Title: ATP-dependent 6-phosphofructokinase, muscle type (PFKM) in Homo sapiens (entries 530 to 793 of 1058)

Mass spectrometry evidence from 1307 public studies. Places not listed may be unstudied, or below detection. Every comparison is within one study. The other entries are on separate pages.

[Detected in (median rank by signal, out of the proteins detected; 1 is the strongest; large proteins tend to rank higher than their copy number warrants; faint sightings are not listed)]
bone marrow reticulocytes [rank 890 of 1700 (1 study)]
dental pulp stem cells [rank 1400 of 4400 (1 study)]
SiHa cells [rank 810 of 1400 (1 study)]
K562 cells [rank 1700 of 6100 (21 studies, middle half 1300 to 2400)]
coronary artery endothelial cells [rank 1300 of 3900 (4 studies, 1300 to 1900)]
hepatic progenitor cells [rank 1200 of 3400 (1 study)]
low-grade serous ovarian cancer cells [rank 1200 of 3400 (1 study)]
colon organoids [rank 1200 of 3300 (3 studies, 380 to 1600)]
P12-ICHIKAWA cells [rank 1200 of 3300 (1 study)]
T cells [rank 1400 of 4000 (5 studies, 370 to 3400)]
stem cell-derived islets [rank 1500 of 4700 (1 study)]
NUGC cells [rank 1000 of 2200 (1 study)]
SK-N-SH cells (Homo sapiens with West Nile virus) [rank 1200 of 3200 (1 study)]
adipocytes [rank 1300 of 3700 (2 studies, 610 to 2000)]
WM-266-4 cells [rank 1100 of 2500 (1 study)]
epidermis [rank 1100 of 2400 (2 studies, 870 to 1300)]
SUIT-2 cells [rank 1000 of 2300 (2 studies, 960 to 1100)]
OV231 cells [rank 1900 of 7200 (1 study)]
SK-N-SH cells [rank 1300 of 3300 (1 study)]
pelvis [rank 1600 of 5400 (1 study)]
MDA-MB-468 cells [rank 1700 of 6200 (4 studies, 1400 to 2000)]
colon goblet cells [rank 1800 of 6800 (1 study)]
RH36 cells [rank 1400 of 4300 (1 study)]
blood neutrophils [rank 1400 of 4100 (3 studies, 910 to 2200)]
BEAS-2B cells [rank 1600 of 5100 (2 studies, 1500 to 1700)]
astrocytes [rank 1400 of 4000 (3 studies, 1200 to 2100)]
prostate [rank 1100 of 2500 (3 studies, 730 to 1300)]
fibroblastic foci [rank 1200 of 2700 (1 study)]
cortical plate [rank 1100 of 2600 (1 study)]
MelJuSo cells [rank 1600 of 5000 (2 studies)]
HEL cells [rank 1700 of 5500 (1 study)]
dermal fibroblasts [rank 1600 of 5300 (10 studies, middle half 1100 to 1900)]
VM-Cub-1 cells [rank 1100 of 2400 (1 study)]
NCI-H292 cells [rank 1000 of 2000 (1 study)]
HUVEC-CS cells [rank 1700 of 5900 (1 study)]
MO3.13 cells [rank 1100 of 2400 (2 studies, 1100 to 1200)]
astrocytes (Homo sapiens with Human immunodeficiency virus 1 with Severe acute respiratory syndrome coronavirus 2) [rank 1700 of 5600 (1 study)]
seminal vesicle [rank 970 of 1800 (1 study)]
C-28/I2 cells [rank 1400 of 3800 (1 study)]
ML-2 cells [rank 1700 of 5800 (1 study)]
MDA-MB-231 cells [rank 1600 of 4700 (35 studies, middle half 1100 to 2000)]
colon mucosa [rank 1400 of 3700 (4 studies, 1000 to 2000)]
tubulointerstitium [rank 820 of 1300 (1 study)]
IMR-90 cells [rank 2000 of 7500 (1 study)]
skin fibroblasts [rank 1500 of 4100 (7 studies, 720 to 1900)]
HK-2 cells (Homo sapiens with Severe acute respiratory syndrome coronavirus 2) [rank 1500 of 4300 (1 study)]
WPMY-1 cells [rank 1300 of 3100 (1 study)]
oral squamous cell carcinoma [rank 1600 of 4600 (1 study)]
vertebra bone marrow [rank 1700 of 5400 (1 study)]
A431/CCKBR cells [rank 1400 of 3500 (1 study)]
fibroblasts [rank 1900 of 6800 (5 studies, 560 to 2300)]
carotid artery [rank 1100 of 2200 (1 study)]
SUP-T1 cells [rank 1200 of 2700 (2 studies, 1000 to 1400)]
pericytes [rank 1900 of 6500 (1 study)]
PL45 cells [rank 1200 of 2500 (1 study)]
OVCAR-3 cells [rank 2200 of 8700 (2 studies, 1000 to 3300)]
HFF-1 cells [rank 1600 of 4700 (4 studies, 1200 to 2100)]
H226 cells [rank 1300 of 3100 (1 study)]
Panc-1 cells [rank 1900 of 6200 (6 studies, 1300 to 3600)]
intestine [rank 1200 of 2600 (1 study)]
THP-1 cells (Homo sapiens with Semliki Forest virus) [rank 1700 of 4900 (1 study)]
tumor [rank 1900 of 6200 (1 study)]
Mono-Mac-6 cells [rank 1900 of 6000 (1 study)]
low-grade serous ovarian carcinoma cell lines [rank 1800 of 5500 (1 study)]
HK-2 cells [rank 1600 of 4600 (2 studies, 880 to 2400)]
EOL-1 cells [rank 1900 of 5900 (1 study)]
HGEK-16 gingival keratinocytes (Homo sapiens with Aggregatibacter aphrophilus) [rank 1400 of 3300 (1 study)]
urothelial tumor cells [rank 1500 of 3700 (1 study)]
MKN cells [rank 1100 of 2200 (1 study)]
pluripotent stem cells [rank 1800 of 5600 (1 study)]
colorectal tumor [rank 1600 of 4000 (5 studies, 1400 to 2200)]
SCaBER cells [rank 1800 of 5400 (1 study)]
liver [rank 1700 of 4900 (14 studies, middle half 1300 to 2900)]
thyroid [rank 1100 of 1900 (3 studies, 260 to 1200)]
cortical neurons [rank 1100 of 2200 (1 study)]
platelets [rank 1500 of 3500 (5 studies, 500 to 2300)]
microglia [rank 2100 of 7200 (1 study)]
SW480 and SW620 cells [rank 1500 of 3700 (1 study)]
HPAC cells [rank 1600 of 4300 (2 studies, 1300 to 2000)]
A549 cells (Homo sapiens with Human adenovirus C serotype 5) [rank 1900 of 5600 (1 study)]
SU-DIPGXIII cells [rank 1300 of 2600 (1 study)]
THP-1 cells [rank 1900 of 5600 (6 studies, 1500 to 2400)]
skin organoid epidermis [rank 2100 of 7100 (1 study)]
Huh1 cells [rank 2000 of 5900 (2 studies, 1100 to 2800)]
pancreatic tumor [rank 2300 of 8200 (2 studies, 1900 to 2700)]
peripheral blood mononuclear cells [rank 2000 of 6100 (4 studies, 880 to 3200)]
SGBS preadipocytes [rank 1300 of 2600 (1 study)]
HFE cells [rank 1100 of 1700 (1 study)]
A549 cells (Homo sapiens with Severe acute respiratory syndrome coronavirus 2) [rank 1700 of 4100 (4 studies, 1400 to 2200)]
pericytes (Homo sapiens with Human immunodeficiency virus 1 with Severe acute respiratory syndrome coronavirus 2) [rank 2100 of 6500 (1 study)]
TIG-3 cells [rank 2100 of 6700 (1 study)]
Calu-3 cells [rank 2300 of 7400 (2 studies, 1600 to 2900)]
Hs 766T cells [rank 1300 of 2400 (2 studies, 1200 to 1300)]
liver metastasis [rank 2200 of 7000 (1 study)]
hepatocytes [rank 1700 of 4100 (3 studies, 1500 to 1900)]
Huh7 cells (Homo sapiens with Severe acute respiratory syndrome coronavirus 2) [rank 2000 of 5900 (2 studies, 1200 to 2900)]
pleura [rank 2000 of 5500 (1 study)]
RPTEC/TERT1 cells [rank 1500 of 3300 (2 studies, 1400 to 1700)]
ovarian carcinoma [rank 1800 of 4400 (1 study)]
cytotrophoblast progenitor cells [rank 1400 of 2900 (1 study)]
luminal progenitor cells [rank 2000 of 5800 (1 study)]
SF188 cells [rank 1400 of 2800 (1 study)]
pericytes (Homo sapiens with Severe acute respiratory syndrome coronavirus 2) [rank 2200 of 6500 (1 study)]
epithelial cells [rank 1400 of 2900 (1 study)]
tear fluid [rank 1500 of 3100 (3 studies, 590 to 1700)]
H292 cells [rank 1100 of 1700 (1 study)]
NCI-H1650 cells [rank 1600 of 3300 (1 study)]
3D bone model [rank 1600 of 3300 (1 study)]
H441 cells [rank 2400 of 7700 (2 studies, 2300 to 2400)]
naive T cells [rank 2000 of 5400 (1 study)]
bone marrow stromal stem cells [rank 1700 of 3700 (1 study)]
CCRF-CEM cells [rank 1700 of 3600 (1 study)]
nasal epithelium ALI culture (Homo sapiens with Severe acute respiratory syndrome coronavirus 2) [rank 1800 of 4300 (1 study)]
HMEC-1 cells [rank 1600 of 3300 (1 study)]
nasal epithelium ALI culture [rank 1800 of 4300 (1 study)]
iPSC-derived endothelial cells [rank 2300 of 6700 (1 study)]
olfactory mucosa [rank 1600 of 3300 (1 study)]
HGEK-16 gingival keratinocytes (Homo sapiens with Aggregatibacter actinomycetemcomitans) [rank 1600 of 3300 (1 study)]
exocrine pancreas [rank 2300 of 6700 (1 study)]
memory T cells [rank 2100 of 5500 (1 study)]
ChiPS4 cells [rank 1700 of 3900 (1 study)]
skull [rank 1800 of 4200 (2 studies, 1700 to 1900)]
pancreatic stroma [rank 2100 of 5300 (1 study)]
coronary artery smooth muscle cells [rank 1700 of 3600 (2 studies, 1400 to 2000)]
intestinal organoid monolayers (Homo sapiens with microbial community) [rank 2300 of 6300 (1 study)]
lung alveoli [rank 1200 of 1700 (1 study)]
pelvis bone marrow [rank 2100 of 5500 (1 study)]
epidermis of skin equivalent [rank 1700 of 3700 (1 study)]
BT12 cells [rank 1400 of 2400 (1 study)]
H460 cells [rank 2300 of 6500 (1 study)]
SU.86.86 cells [rank 2600 of 7900 (1 study)]
ventricular zone [rank 1500 of 2600 (1 study)]
exocrine pancreas parenchyma [rank 2300 of 5900 (1 study)]
induced regulatory T cells [rank 1800 of 3500 (1 study)]
OE19 cells [rank 1700 of 3200 (1 study)]
myotubes [rank 1500 of 2500 (3 studies, 1200 to 2000)]
infected red blood cells (Plasmodium falciparum with Homo sapiens) [rank 1300 of 1900 (1 study)]
trophectoderm-like cells [rank 2800 of 8600 (1 study)]
EGI-1 cells [rank 2300 of 5800 (1 study)]
induced hepatocytes [rank 2300 of 5900 (1 study)]
hepatocyte-like cells [rank 1700 of 3300 (1 study)]
CD34+ hematopoietic stem/progenitor cells [rank 2600 of 7000 (1 study)]
pancreatic ductal adenocarcinoma xenograft (Homo sapiens with Mus musculus) [rank 1600 of 2800 (1 study)]
HGEK-16 gingival keratinocytes (Homo sapiens with Aggregatibacter aphrophilus with Aggregatibacter actinomycetemcomitans) [rank 1800 of 3300 (1 study)]
proximal tubular epithelial cells [rank 2500 of 6400 (1 study)]
HepG2 cells [rank 2500 of 6300 (10 studies, middle half 1600 to 4100)]
rectal cancer [rank 2000 of 4000 (1 study)]
mobilized peripheral blood CD34+ cells [rank 2800 of 8300 (1 study)]
NB4 cells [rank 2400 of 6000 (1 study)]
PEO1 cells [rank 2500 of 6300 (1 study)]
vertebra [rank 2400 of 5700 (1 study)]
aortic valve [rank 2000 of 3800 (1 study)]
OCI-AML3 cells [rank 2100 of 4300 (3 studies, 46 to 2400)]
HGEK-16 gingival keratinocytes [rank 1800 of 3100 (1 study)]
monocyte-derived mature dendritic cells (Homo sapiens with Human alphaherpesvirus 2) [rank 2000 of 3900 (1 study)]
786-O cells [rank 1500 of 2200 (1 study)]
head and neck squamous cell carcinoma tumor [rank 3100 of 9200 (1 study)]
blastocyst [rank 2500 of 5800 (1 study)]
HSMM-C3 cells [rank 2100 of 4100 (1 study)]
HEK293A cells [rank 2200 of 4400 (1 study)]
Tig120 fibroblasts [rank 1900 of 3500 (1 study)]
KURAMOCHI cells [rank 2300 of 5100 (1 study)]
melanoma tumor [rank 1700 of 2700 (1 study)]
HCT-15 cells [rank 2600 of 5900 (2 studies, 1200 to 4000)]
NCH82 cells [rank 1700 of 2600 (1 study)]
AGS cells [rank 2500 of 5300 (3 studies, 1800 to 2700)]
tonsil [rank 2000 of 3600 (2 studies, 1100 to 3000)]
activated CD4+ T cells [rank 2000 of 3400 (1 study)]
sonicate fluid [rank 1800 of 2700 (1 study)]
placental villi [rank 2000 of 3200 (1 study)]
liver spheroids [rank 2700 of 5900 (1 study)]
mammary epithelial and breast cancer cell lines [rank 2300 of 4300 (1 study)]
transplanted colon organoids [rank 2400 of 4700 (1 study)]
Merkel cell carcinoma xenograft tumor (Homo sapiens with Mus musculus) [rank 3600 of 11000 (1 study)]
esophageal epithelium [rank 1700 of 2500 (1 study)]
Huh-7 Lunet cells [rank 1900 of 2700 (1 study)]
colorectal adenoma [rank 2600 of 5200 (2 studies, 2400 to 2800)]
H1975 cells [rank 2000 of 3000 (1 study)]
MOLM-13 cells [rank 3000 of 6600 (2 studies, 1500 to 4500)]
monocyte-derived mature dendritic cells (Homo sapiens with Human alphaherpesvirus 1) [rank 2300 of 3900 (1 study)]
adipose-derived stem cells [rank 2000 of 3100 (1 study)]
glioblastoma primary cells [rank 2100 of 3200 (1 study)]
JHOC-5 cells [rank 3100 of 6900 (2 studies, 2400 to 3700)]
CD4+ T cells [rank 3300 of 7700 (3 studies, 630 to 3500)]
monocyte-derived macrophages [rank 2900 of 5700 (4 studies, 1600 to 3100)]
placental villi (Homo sapiens with Zika virus) [rank 2100 of 3200 (1 study)]
honeycomb cyst airway [rank 2300 of 3500 (1 study)]
SeAx cells [rank 2200 of 3500 (1 study)]
SQ20B cells [rank 2200 of 3200 (1 study)]
OECM-1 cells [rank 3100 of 6700 (1 study)]
DU145 cells [rank 3000 of 6200 (2 studies, 3000 to 3100)]
pancreatic tumor epithelium [rank 2200 of 3200 (1 study)]
BeWo b30 cells [rank 2500 of 4000 (1 study)]
NCI-H660 cells [rank 3900 of 9500 (1 study)]
SCC61 cells [rank 2300 of 3300 (1 study)]
CuFi-5 cells [rank 2400 of 3700 (1 study)]
jejunal mucosa [rank 3400 of 6400 (1 study)]
MV4-11 cells [rank 3400 of 6700 (4 studies, 2400 to 5000)]
THP-1 macrophages [rank 3400 of 6300 (2 studies, 2400 to 4300)]
aortic smooth muscle cells [rank 3100 of 5300 (1 study)]
jejunal enterocytes [rank 3400 of 6200 (1 study)]
SNU-423 cells [rank 3600 of 6600 (1 study)]
Kasumi-1 cells [rank 3600 of 5900 (1 study)]
Hep3B2.1-7 cells [rank 3800 of 6600 (1 study)]
SK-OV-3 cells [rank 3300 of 4900 (1 study)]
CD4+ CAR-T cells [rank 3400 of 5100 (1 study)]
Jurkat cells [rank 4200 of 7500 (6 studies, 2200 to 5600)]
EBC-1 cells [rank 4100 of 7100 (1 study)]
OCI-AML5 cells [rank 3800 of 5900 (1 study)]
CD8+ CAR-T cells [rank 4000 of 6400 (1 study)]
THP-1 macrophages (Homo sapiens with Vaccinia virus) [rank 4300 of 7200 (1 study)]
RC-K8 cells [rank 5100 of 7800 (1 study)]

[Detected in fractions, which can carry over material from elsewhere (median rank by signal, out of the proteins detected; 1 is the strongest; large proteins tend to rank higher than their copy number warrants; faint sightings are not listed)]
angular gyrus, sarkosyl-insoluble fraction [rank 40 of 7500 (1 study)]
angular gyrus, Sarkosyl-soluble fraction [rank 86 of 4000 (1 study)]
white matter, extracellular vesicles [rank 97 of 3500 (1 study)]
fetal cortex cerebroids, insoluble extracellular matrix fraction [rank 85 of 2500 (1 study)]
spinal cord, synaptoneurosomes [rank 150 of 5500 (1 study)]
brain, total lysate [rank 75 of 1100 (1 study)]
iPSC-derived cortical neurons, insoluble fraction [rank 160 of 3200 (1 study)]
frontal cortex, high-speed pellet [rank 110 of 1100 (1 study)]
substantia nigra pars compacta, neuromelanin granules [rank 120 of 1200 (1 study)]
HEK293T cells, gel filtration complex fractions [rank 140 of 1500 (1 study)]
cerebral cortex, synaptoneurosomes [rank 270 of 5400 (1 study)]
parietal cortex, extracellular matrix [rank 90 of 590 (1 study)]
Brodmann area 39 cortex, sarkosyl-insoluble fraction [rank 130 of 1200 (1 study)]
cerebellum, extracellular matrix [rank 77 of 390 (1 study)]
hippocampus, lysis buffer extract [rank 280 of 4300 (1 study)]
retina, lysis buffer extract [rank 290 of 4400 (1 study)]
hippocampus, extracellular matrix [rank 100 of 500 (1 study)]
fibroblasts, cytosol [rank 360 of 6100 (1 study)]
brain, extracellular vesicles [rank 240 of 2400 (2 studies, 200 to 270)]
cerebral cortex, microvessels [rank 380 of 6100 (1 study)]
fibroblasts, cytosol (Homo sapiens with Murine respirovirus) [rank 370 of 5900 (1 study)]
fetal cortex cerebroids, cellular CHAPS-soluble fraction [rank 250 of 2700 (1 study)]
brain white matter, myelin [rank 340 of 4600 (1 study)]
cerebral cortex, synaptosomes [rank 150 of 840 (1 study)]
fetal cortex cerebroids, soluble ECM fraction [rank 270 of 2800 (1 study)]
prefrontal cortex, large extracellular vesicles [rank 170 of 1100 (1 study)]
kidney organoids, extracellular matrix [rank 330 of 3500 (1 study)]
AMO-1 cells, cell surface [rank 280 of 2600 (3 studies, 180 to 440)]
red blood cells, membranes [rank 190 of 1100 (1 study)]
spinal cord, insoluble fraction [rank 160 of 690 (1 study)]
frontal cortex, aggregate-depleted supernatant [rank 240 of 1500 (1 study)]
NGP cells, plasma membrane [rank 470 of 5500 (1 study)]
middle frontal gyrus, membranes [rank 270 of 1700 (1 study)]
kidney organoids, cellular fraction [rank 440 of 4100 (1 study)]
brain, extracellular matrix [rank 240 of 1200 (1 study)]
retina, extracellular vesicles [rank 250 of 1300 (1 study)]
retina, RIPA buffer extract [rank 490 of 4600 (1 study)]
substantia nigra, neuromelanin granules [rank 330 of 1800 (1 study)]
metastatic melanoma tissue, extracellular vesicles [rank 620 of 6000 (1 study)]
hippocampus, RIPA buffer extract [rank 520 of 4200 (1 study)]
HBEC34-KT cells, culture medium [rank 580 of 5000 (1 study)]
skeletal muscle, mitochondria-enriched fraction [rank 270 of 1100 (1 study)]
cerebral cortex, insoluble fraction [rank 290 of 1200 (1 study)]
pancreatic cancer cells, culture medium [rank 320 of 1300 (1 study)]
L363 cells, cell surface [rank 480 of 3000 (1 study)]
OVCAR-8 cells, cell surface [rank 320 of 1300 (1 study)]
virions (Zaire ebolavirus with Homo sapiens) [rank 520 of 3300 (1 study)]
frontal cortex, extracellular matrix [rank 270 of 900 (1 study)]
ARH-77 cells, cell surface [rank 460 of 2500 (1 study)]
PC-3 cells, extracellular vesicles [rank 560 of 3600 (1 study)]
BLaER1 cells, chromatin [rank 650 of 4800 (1 study)]
OE21 cells, culture medium [rank 330 of 1200 (1 study)]